== Zea mays LOC100285412 – Dynamin-related protein 5A ==

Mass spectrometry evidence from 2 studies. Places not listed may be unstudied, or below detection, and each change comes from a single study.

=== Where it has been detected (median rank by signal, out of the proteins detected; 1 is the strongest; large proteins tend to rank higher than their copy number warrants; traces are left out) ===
- root; #590 of 1000 (1 study)
- leaf; #840 of 1500 (1 study)

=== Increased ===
- PEG osmotic stress vs control in sensitive line [leaves of popcorn maize seedlings of the osmotic-sensitive inbred line 1877-3]: 2.1x (n=3)

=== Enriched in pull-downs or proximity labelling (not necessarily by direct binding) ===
- BAM1D-TurboID pull-down vs LTI6A-TurboID control pull-down [streptavidin pull-downs from shoot apices of maize plants treated with biotin]: 3.9x (n=3)
- BAM1D-TurboID pull-down vs non-transgenic pull-down [streptavidin pull-downs from shoot apices of maize plants treated with biotin vs streptavidin pull-downs from shoot apices of maize non-transgenic plants treated with biotin]: quantified only in BAM1D-Turbo (n=3)